== A0A287M1P5, Alpha-1 4 glucan phosphorylase, Hordeum vulgare ==

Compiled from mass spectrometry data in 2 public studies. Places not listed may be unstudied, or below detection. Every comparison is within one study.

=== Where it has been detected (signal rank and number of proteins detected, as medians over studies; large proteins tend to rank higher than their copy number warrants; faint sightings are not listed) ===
- root: no. 84 of 1900 (1 study)
- shoot: no. 180 of 1800 (1 study)
- root tip: no. 700 of 3900 (1 study)

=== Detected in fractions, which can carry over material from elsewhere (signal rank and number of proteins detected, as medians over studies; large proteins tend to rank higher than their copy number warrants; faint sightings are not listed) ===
- root tip, chromosome-depleted fraction: no. 730 of 4200 (1 study)
- root tip, chromosomes: no. 890 of 3400 (1 study)

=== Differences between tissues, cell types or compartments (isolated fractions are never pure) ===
- shoot vs root, untreated [Hordeum vulgare]: 1.9× lower (n=3)